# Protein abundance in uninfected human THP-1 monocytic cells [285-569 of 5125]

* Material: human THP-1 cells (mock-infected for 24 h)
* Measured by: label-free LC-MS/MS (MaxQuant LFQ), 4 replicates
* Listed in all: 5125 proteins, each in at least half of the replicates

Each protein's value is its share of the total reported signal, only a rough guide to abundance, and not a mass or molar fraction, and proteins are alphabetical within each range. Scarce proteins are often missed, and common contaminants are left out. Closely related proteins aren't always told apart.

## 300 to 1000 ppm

| gene | accession | protein name |
| --- | --- | --- |
| AARS1 | P49588 | Alanine--tRNA ligase, cytoplasmic |
| ABCE1 | P61221 | ATP-binding cassette sub-family E member 1 |
| ACADVL | P49748 | Very long-chain specific acyl-CoA dehydrogenase, mitochondrial |
| ACAT1 | P24752 | Acetyl-CoA acetyltransferase, mitochondrial |
| ACO2 | Q99798 | Aconitate hydratase, mitochondrial |
| ADAR | P55265 | Double-stranded RNA-specific adenosine deaminase |
| ADH5 | P11766 | Alcohol dehydrogenase class-3 |
| AKR1C2 | P52895 | Aldo-keto reductase family 1 member C2 |
| ALDH9A1 | P49189 | 4-trimethylaminobutyraldehyde dehydrogenase |
| ALYREF | Q86V81 | THO complex subunit 4 |
| ANP32A | P39687 | Acidic leucine-rich nuclear phosphoprotein 32 family member A |
| AP2B1 | P63010 | AP-2 complex subunit beta |
| APRT | P07741 | Adenine phosphoribosyltransferase |
| ARCN1 | P48444 | Coatomer subunit delta |
| ARHGAP1 | Q07960 | Rho GTPase-activating protein 1 |
| ARHGDIA | P52565 | Rho GDP-dissociation inhibitor 1 |
| ARHGEF2 | Q92974 | Rho guanine nucleotide exchange factor 2 |
| ARPC3 | O15145 | Actin-related protein 2/3 complex subunit 3 |
| ARPC4 | P59998 | Actin-related protein 2/3 complex subunit 4 |
| ARPC5 | O15511 | Actin-related protein 2/3 complex subunit 5 |
| ASS1 | P00966 | Argininosuccinate synthase |
| ATAD3A/ATAD3B | Q9NVI7 | ATPase family AAA domain-containing protein 3A |
| ATP1A1 | P05023 | Sodium/potassium-transporting ATPase subunit alpha-1 |
| ATP5F1C | P36542 | ATP synthase F(1) complex subunit gamma, mitochondrial |
| ATP5PB | P24539 | ATP synthase peripheral stalk subunit b, mitochondrial |
| ATP5PO | P48047 | ATP synthase peripheral stalk subunit OSCP, mitochondrial |
| ATP6V1A | P38606 | V-type proton ATPase catalytic subunit A |
| ATP6V1B2 | P21281 | V-type proton ATPase subunit B, brain isoform |
| BANF1 | O75531 | Barrier-to-autointegration factor |
| BASP1 | P80723 | Brain acid soluble protein 1 |
| C1QBP | Q07021 | Complement component 1 Q subcomponent-binding protein, mitochondrial |
| CAD | P27708 | Multifunctional protein CAD |
| CAND1 | Q86VP6 | Cullin-associated NEDD8-dissociated protein 1 |
| CAPRIN1 | Q14444 | Caprin-1 |
| CCAR2 | Q8N163 | Cell cycle and apoptosis regulator protein 2 |
| CDC42 | P60953 | Cell division control protein 42 homolog |
| CDK1 | P06493 | Cyclin-dependent kinase 1 |
| CHD4 | Q14839 | Chromodomain-helicase-DNA-binding protein 4 |
| CLIC4 | Q9Y696 | Chloride intracellular channel protein 4 |
| CMPK1 | P30085 | UMP-CMP kinase |
| COPB1 | P53618 | Coatomer subunit beta |
| COPB2 | P35606 | Coatomer subunit beta' |
| COPG1 | Q9Y678 | Coatomer subunit gamma-1 |
| COTL1 | Q14019 | Coactosin-like protein |
| COX4I1 | P13073 | Cytochrome c oxidase subunit 4 isoform 1, mitochondrial |
| COX5A | P20674 | Cytochrome c oxidase subunit 5A, mitochondrial |
| CSTB | P04080 | Cystatin-B |
| CYRIB | Q9NUQ9 | CYFIP-related Rac1 interactor B |
| DBI | P07108 | Acyl-CoA-binding protein |
| DDB1 | Q16531 | DNA damage-binding protein 1 |
| DDT/DDTL | P30046 | D-dopachrome decarboxylase |
| DDX1 | Q92499 | ATP-dependent RNA helicase DDX1 |
| DDX17 | Q92841 | Probable ATP-dependent RNA helicase DDX17 |
| DDX46 | Q7L014 | Probable ATP-dependent RNA helicase DDX46 |
| DDX6 | P26196 | Probable ATP-dependent RNA helicase DDX6 |
| DECR1 | Q16698 | 2,4-dienoyl-CoA reductase [(3E)-enoyl-CoA-producing], mitochondrial |
| DHX15 | O43143 | ATP-dependent RNA helicase DHX15 |
| DLD | P09622 | Dihydrolipoyl dehydrogenase, mitochondrial |
| DNM2 | P50570 | Dynamin-2 |
| DNMT1 | P26358 | DNA (cytosine-5)-methyltransferase 1 |
| DPYSL2 | Q16555 | Dihydropyrimidinase-related protein 2 |
| DUT | P33316 | Deoxyuridine 5'-triphosphate nucleotidohydrolase, mitochondrial |
| DYNLL1 | P63167 | Dynein light chain 1, cytoplasmic |
| ECHS1 | P30084 | Enoyl-CoA hydratase, mitochondrial |
| EFHD2 | Q96C19 | EF-hand domain-containing protein D2 |
| EFTUD2 | Q15029 | 116 kDa U5 small nuclear ribonucleoprotein component |
| EIF2S1 | P05198 | Eukaryotic translation initiation factor 2 subunit 1 |
| EIF2S2 | P20042 | Eukaryotic translation initiation factor 2 subunit 2 |
| EIF3B | P55884 | Eukaryotic translation initiation factor 3 subunit B |
| EIF3C/EIF3CL | Q99613 | Eukaryotic translation initiation factor 3 subunit C |
| EIF3D | O15371 | Eukaryotic translation initiation factor 3 subunit D |
| EIF3E | P60228 | Eukaryotic translation initiation factor 3 subunit E |
| EIF3F | O00303 | Eukaryotic translation initiation factor 3 subunit F |
| EIF3I | Q13347 | Eukaryotic translation initiation factor 3 subunit I |
| EIF3L | Q9Y262 | Eukaryotic translation initiation factor 3 subunit L |
| EIF3M | Q7L2H7 | Eukaryotic translation initiation factor 3 subunit M |
| EIF4A3 | P38919 | Eukaryotic initiation factor 4A-III |
| EIF4H | Q15056 | Eukaryotic translation initiation factor 4H |
| ELAVL1 | Q15717 | ELAV-like protein 1 |
| ERH | P84090 | Enhancer of rudimentary homolog |
| ERP29 | P30040 | Endoplasmic reticulum resident protein 29 |
| ERP44 | Q9BS26 | Endoplasmic reticulum resident protein 44 |
| ETF1 | P62495 | Eukaryotic peptide chain release factor subunit 1 |
| ETFA | P13804 | Electron transfer flavoprotein subunit alpha, mitochondrial |
| FARSB | Q9NSD9 | Phenylalanine--tRNA ligase beta subunit |
| FERMT3 | Q86UX7 | Fermitin family homolog 3 |
| FH | P07954 | Fumarate hydratase, mitochondrial |
| FSCN1 | Q16658 | Fascin |
| FUBP1 | Q96AE4 | Far upstream element-binding protein 1 |
| G3BP2 | Q9UN86 | Ras GTPase-activating protein-binding protein 2 |
| G6PD | P11413 | Glucose-6-phosphate 1-dehydrogenase |
| GARS1 | P41250 | Glycine--tRNA ligase |
| GART | P22102 | Trifunctional purine biosynthetic protein adenosine-3 |
| GCN1 | Q92616 | Stalled ribosome sensor GCN1 |
| GLRX3 | O76003 | Glutaredoxin-3 |
| GLUD1 | P00367 | Glutamate dehydrogenase 1, mitochondrial |
| GMFG | O60234 | Glia maturation factor gamma |
| GMPS | P49915 | GMP synthase [glutamine-hydrolyzing] |
| GNB2 | P62879 | Guanine nucleotide-binding protein G(I)/G(S)/G(T) subunit beta-2 |
| GRB2 | P62993 | Growth factor receptor-bound protein 2 |
| GSPT1 | P15170 | Eukaryotic peptide chain release factor GTP-binding subunit ERF3A |
| GSTO1 | P78417 | Glutathione S-transferase omega-1 |
| GTF2I | P78347 | General transcription factor II-I |
| HADHB | P55084 | Trifunctional enzyme subunit beta, mitochondrial |
| HDGF | P51858 | Hepatoma-derived growth factor |
| HDLBP | Q00341 | Vigilin |
| HINT1 | P49773 | Adenosine 5'-monophosphoramidase HINT1 |
| HMGA1 | P17096 | High mobility group protein HMG-I/HMG-Y |
| HNRNPAB | Q99729 | Heterogeneous nuclear ribonucleoprotein A/B |
| HNRNPF | P52597 | Heterogeneous nuclear ribonucleoprotein F |
| HNRNPR | O43390 | Heterogeneous nuclear ribonucleoprotein R |
| HP1BP3 | Q5SSJ5 | Heterochromatin protein 1-binding protein 3 |
| HSD17B10 | Q99714 | 3-hydroxyacyl-CoA dehydrogenase type-2 |
| HSD17B4 | P51659 | Peroxisomal multifunctional enzyme type 2 |
| HSPA1A/HSPA1B | P0DMV8 | Heat shock 70 kDa protein 1A |
| HUWE1 | Q7Z6Z7 | E3 ubiquitin-protein ligase HUWE1 |
| IGF2R | P11717 | Cation-independent mannose-6-phosphate receptor |
| ILF2 | Q12905 | Interleukin enhancer-binding factor 2 |
| IMMT | Q16891 | MICOS complex subunit MIC60 |
| INPP5D | Q92835 | Phosphatidylinositol 3,4,5-trisphosphate 5-phosphatase 1 |
| IPO5 | O00410 | Importin-5 |
| IPO7 | O95373 | Importin-7 |
| IRF2BP2 | Q7Z5L9 | Interferon regulatory factor 2-binding protein 2 |
| ITGB2 | P05107 | Integrin beta-2 |
| KARS1 | Q15046 | Lysine--tRNA ligase |
| KHDRBS1 | Q07666 | KH domain-containing, RNA-binding, signal transduction-associated protein 1 |
| KIF5B | P33176 | Kinesin-1 heavy chain |
| KPNA2 | P52292 | Importin subunit alpha-1 |
| LAP3 | P28838 | Cytosol aminopeptidase |
| LONP1 | P36776 | Lon protease homolog, mitochondrial |
| LRRC59 | Q96AG4 | Leucine-rich repeat-containing protein 59 |
| LRRFIP1 | Q32MZ4 | Leucine-rich repeat flightless-interacting protein 1 |
| LTA4H | P09960 | Leukotriene A-4 hydrolase |
| MAPRE1 | Q15691 | Microtubule-associated protein RP/EB family member 1 |
| MAT2A | P31153 | S-adenosylmethionine synthase isoform type-2 |
| MIF | P14174 | Macrophage migration inhibitory factor |
| MKI67 | P46013 | Proliferation marker protein Ki-67 |
| MTA2 | O94776 | Metastasis-associated protein MTA2 |
| MYL12A | P19105 | Myosin regulatory light chain 12A |
| NAA15 | Q9BXJ9 | N-alpha-acetyltransferase 15, NatA auxiliary subunit |
| NACA | Q13765 | Nascent polypeptide-associated complex subunit alpha |
| NCAM1 | P13591 | Neural cell adhesion molecule 1 |
| NOP56 | O00567 | Nucleolar protein 56 |
| NRDC | O43847 | Nardilysin |
| NSF | P46459 | Vesicle-fusing ATPase |
| NSUN2 | Q08J23 | RNA cytosine C(5)-methyltransferase NSUN2 |
| NUCB2 | P80303 | Nucleobindin-2 |
| NUDC | Q9Y266 | Nuclear migration protein nudC |
| NUMA1 | Q14980 | Nuclear mitotic apparatus protein 1 |
| NUP155 | O75694 | Nuclear pore complex protein Nup155 |
| PAICS | P22234 | Bifunctional phosphoribosylaminoimidazole carboxylase/phosphoribosylaminoimidazole succinocarboxamide synthetase |
| PAK2 | Q13177 | Serine/threonine-protein kinase PAK 2 |
| PCNA | P12004 | Proliferating cell nuclear antigen |
| PEBP1 | P30086 | Phosphatidylethanolamine-binding protein 1 |
| PFAS | O15067 | Phosphoribosylformylglycinamidine synthase |
| PFKP | Q01813 | ATP-dependent 6-phosphofructokinase, platelet type |
| PGLS | O95336 | 6-phosphogluconolactonase |
| PGM2 | Q96G03 | Phosphopentomutase |
| PHB1 | P35232 | Prohibitin 1 |
| PLIN3 | O60664 | Perilipin-3 |
| POTEE/POTEF | Q6S8J3 | POTE ankyrin domain family member E |
| PPA1 | Q15181 | Inorganic pyrophosphatase |
| PPA2 | Q9H2U2 | Inorganic pyrophosphatase 2, mitochondrial |
| PPIH | O43447 | Peptidyl-prolyl cis-trans isomerase H |
| PPP1CA | P62136 | Serine/threonine-protein phosphatase PP1-alpha catalytic subunit |
| PRDX2 | P32119 | Peroxiredoxin-2 |
| PRDX5 | P30044 | Peroxiredoxin-5, mitochondrial |
| PRMT1 | Q99873 | Protein arginine N-methyltransferase 1 |
| PRPF19 | Q9UMS4 | Pre-mRNA-processing factor 19 |
| PSAP | P07602 | Prosaposin |
| PSAT1 | Q9Y617 | Phosphoserine aminotransferase |
| PSMA1 | P25786 | Proteasome subunit alpha type-1 |
| PSMA3 | P25788 | Proteasome subunit alpha type-3 |
| PSMA6 | P60900 | Proteasome subunit alpha type-6 |
| PSMA7 | O14818 | Proteasome subunit alpha type-7 |
| PSMB1 | P20618 | Proteasome subunit beta type-1 |
| PSMC2 | P35998 | 26S proteasome regulatory subunit 7 |
| PSMC4 | P43686 | 26S proteasome regulatory subunit 6B |
| PSMC5 | P62195 | 26S proteasome regulatory subunit 8 |
| PSMD1 | Q99460 | 26S proteasome non-ATPase regulatory subunit 1 |
| PSMD11 | O00231 | 26S proteasome non-ATPase regulatory subunit 11 |
| PSMD2 | Q13200 | 26S proteasome non-ATPase regulatory subunit 2 |
| PSMD3 | O43242 | 26S proteasome non-ATPase regulatory subunit 3 |
| PTGES3 | Q15185 | Prostaglandin E synthase 3 |
| PTPN6 | P29350 | Tyrosine-protein phosphatase non-receptor type 6 |
| PUF60 | Q9UHX1 | Poly(U)-binding-splicing factor PUF60 |
| PYCARD | Q9ULZ3 | Apoptosis-associated speck-like protein containing a CARD |
| PYGL | P06737 | Glycogen phosphorylase, liver form |
| QARS1 | P47897 | Glutamine--tRNA ligase |
| RAB7A | P51149 | Ras-related protein Rab-7a |
| RAC2 | P15153 | Ras-related C3 botulinum toxin substrate 2 |
| RANBP1 | P43487 | Ran-specific GTPase-activating protein |
| RANBP2 | P49792 | E3 SUMO-protein ligase RanBP2 |
| RANGAP1 | P46060 | Ran GTPase-activating protein 1 |
| RARS1 | P54136 | Arginine--tRNA ligase, cytoplasmic |
| RBBP4 | Q09028 | Histone-binding protein RBBP4 |
| RBM14 | Q96PK6 | RNA-binding protein 14 |
| RBM3 | P98179 | RNA-binding protein 3 |
| RCC2 | Q9P258 | Protein RCC2 |
| RHOA | P61586 | Transforming protein RhoA |
| RNPEP | Q9H4A4 | Aminopeptidase B |
| RPL11 | P62913 | Large ribosomal subunit protein uL5 |
| RPL15 | P61313 | Large ribosomal subunit protein eL15 |
| RPL18A | Q02543 | Large ribosomal subunit protein eL20 |
| RPL19 | P84098 | Large ribosomal subunit protein eL19 |
| RPL21 | P46778 | Large ribosomal subunit protein eL21 |
| RPL22 | P35268 | Large ribosomal subunit protein eL22 |
| RPL24 | P83731 | Large ribosomal subunit protein eL24 |
| RPL27A | P46776 | Large ribosomal subunit protein uL15 |
| RPL29 | P47914 | Large ribosomal subunit protein eL29 |
| RPL30 | P62888 | Large ribosomal subunit protein eL30 |
| RPL31 | P62899 | Large ribosomal subunit protein eL31 |
| RPL32 | P62910 | Large ribosomal subunit protein eL32 |
| RPL35 | P42766 | Large ribosomal subunit protein uL29 |
| RPL36 | Q9Y3U8 | Large ribosomal subunit protein eL36 |
| RPLP1 | P05386 | Large ribosomal subunit protein P1 |
| RPN2 | P04844 | Dolichyl-diphosphooligosaccharide--protein glycosyltransferase subunit 2 |
| RPS10 | P46783 | Small ribosomal subunit protein eS10 |
| RPS15 | P62841 | Small ribosomal subunit protein uS19 |
| RPS17 | P08708 | Small ribosomal subunit protein eS17 |
| RPS21 | P63220 | Small ribosomal subunit protein eS21 |
| RPS23 | P62266 | Small ribosomal subunit protein uS12 |
| RPS27L | Q71UM5 | Ribosomal protein eS27-like |
| RRM1 | P23921 | Ribonucleoside-diphosphate reductase large subunit |
| RSL1D1 | O76021 | Ribosomal L1 domain-containing protein 1 |
| RTCB | Q9Y3I0 | RNA-splicing ligase RtcB homolog |
| RUVBL2 | Q9Y230 | RuvB-like 2 |
| S100A11 | P31949 | Protein S100-A11 |
| S100A8 | P05109 | Protein S100-A8 |
| S100A9 | P06702 | Protein S100-A9 |
| SARS1 | P49591 | Serine--tRNA ligase, cytoplasmic |
| SATB1 | Q01826 | DNA-binding protein SATB1 |
| SCP2 | P22307 | Sterol carrier protein 2 |
| SERPINB8 | P50452 | Serpin B8 |
| SF3A1 | Q15459 | Splicing factor 3A subunit 1 |
| SF3B2 | Q13435 | Splicing factor 3B subunit 2 |
| SF3B3 | Q15393 | Splicing factor 3B subunit 3 |
| SMARCA5 | O60264 | SWI/SNF-related matrix-associated actin-dependent regulator of chromatin subfamily A member 5 |
| SMC4 | Q9NTJ3 | Structural maintenance of chromosomes protein 4 |
| SNRNP70 | P08621 | U1 small nuclear ribonucleoprotein 70 kDa |
| SNRPB | P14678 | Small nuclear ribonucleoprotein-associated proteins B and B' |
| SNRPD1 | P62314 | Small nuclear ribonucleoprotein Sm D1 |
| SNRPD2 | P62316 | Small nuclear ribonucleoprotein Sm D2 |
| SOD1 | P00441 | Superoxide dismutase [Cu-Zn] |
| SRRM2 | Q9UQ35 | Serine/arginine repetitive matrix protein 2 |
| SRSF1 | Q07955 | Serine/arginine-rich splicing factor 1 |
| SRSF2 | Q01130 | Serine/arginine-rich splicing factor 2 |
| SRSF3 | P84103 | Serine/arginine-rich splicing factor 3 |
| SRSF7 | Q16629 | Serine/arginine-rich splicing factor 7 |
| SSB | P05455 | Lupus La protein |
| SSRP1 | Q08945 | FACT complex subunit SSRP1 |
| ST13/ST13P5/ST13P4 | P50502 | Hsc70-interacting protein |
| STMN1 | P16949 | Stathmin |
| SUPT16H | Q9Y5B9 | FACT complex subunit SPT16 |
| TBCA | O75347 | Tubulin-specific chaperone A |
| TDRD7 | Q8NHU6 | Tudor domain-containing protein 7 |
| TMPO | P42166 | Lamina-associated polypeptide 2, isoform alpha |
| TNPO1 | Q92973 | Transportin-1 |
| TOP1 | P11387 | DNA topoisomerase 1 |
| TOP2A | P11388 | DNA topoisomerase 2-alpha |
| TPP2 | P29144 | Tripeptidyl-peptidase 2 |
| TPR | P12270 | Nucleoprotein TPR |
| TPT1 | P13693 | Translationally-controlled tumor protein |
| TRAP1 | Q12931 | Heat shock protein 75 kDa, mitochondrial |
| TRIM25 | Q14258 | E3 ubiquitin/ISG15 ligase TRIM25 |
| TRIM4 | Q9C037 | E3 ubiquitin-protein ligase TRIM4 |
| TUBB6 | Q9BUF5 | Tubulin beta-6 chain |
| TWF2 | Q6IBS0 | Twinfilin-2 |
| U2AF2 | P26368 | Splicing factor U2AF 65 kDa subunit |
| UBA2 | Q9UBT2 | SUMO-activating enzyme subunit 2 |
| UBE2N | P61088 | Ubiquitin-conjugating enzyme E2 N |
| UPF1 | Q92900 | Regulator of nonsense transcripts 1 |
| UQCRC1 | P31930 | Cytochrome b-c1 complex subunit 1, mitochondrial |
| UQCRC2 | P22695 | Cytochrome b-c1 complex subunit 2, mitochondrial |
| USO1 | O60763 | General vesicular transport factor p115 |
| VAMP8 | Q9BV40 | Vesicle-associated membrane protein 8 |
| VCL | P18206 | Vinculin |
| VDAC2 | P45880 | Non-selective voltage-gated ion channel VDAC2 |
| VDAC3 | Q9Y277 | Non-selective voltage-gated ion channel VDAC3 |
| VPS35 | Q96QK1 | Vacuolar protein sorting-associated protein 35 |
| WARS1 | P23381 | Tryptophan--tRNA ligase, cytoplasmic |
| YWHAG | P61981 | 14-3-3 protein gamma |
| YWHAH | Q04917 | 14-3-3 protein eta |
| YWHAQ | P27348 | 14-3-3 protein theta |
| ZYX | Q15942 | Zyxin |